== Toxoplasma gondii TGGT1_220860 (DEAD/DEAH box helicase) ==

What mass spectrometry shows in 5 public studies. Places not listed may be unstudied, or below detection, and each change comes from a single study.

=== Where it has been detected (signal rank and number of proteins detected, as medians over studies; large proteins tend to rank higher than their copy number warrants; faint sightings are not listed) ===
* tachyzoites	no. 750 of 4400 (3 studies, 480 to 780)
* cultured cells	no. 760 of 2600 (1 study)

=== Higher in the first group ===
* Toxoplasma gondii infection vs uninfected [cultured human cells]: quantified only in infected (n=6)